== Os06g0472400 – Os06g0472400 protein in Oryza sativa ==

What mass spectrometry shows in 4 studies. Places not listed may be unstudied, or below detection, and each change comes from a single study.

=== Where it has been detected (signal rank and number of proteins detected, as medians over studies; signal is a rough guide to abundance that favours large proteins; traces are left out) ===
- seed | no. 1600 of 6000 (1 study)
- leaf | no. 2300 of 7700 (2 studies, 2100 to 2600)
- shoot (Oryza sativa with Rhizoctonia solani) | no. 2000 of 4300 (1 study)
- shoot | no. 2300 of 4300 (1 study)
- seedling | no. 2600 of 4200 (1 study)